## TGGT1_226410 (EF-1 guanine nucleotide exchange domain-containing protein) in Toxoplasma gondii

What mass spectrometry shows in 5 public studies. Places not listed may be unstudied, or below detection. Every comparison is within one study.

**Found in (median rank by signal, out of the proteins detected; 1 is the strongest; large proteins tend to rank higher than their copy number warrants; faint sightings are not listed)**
- tachyzoites | no. 130 of 4400 (3 studies, 120 to 190)
- cultured cells | no. 120 of 2600 (1 study)

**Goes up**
- cultured human cells | Toxoplasma gondii infection vs uninfected | quantified only in infected (n=6)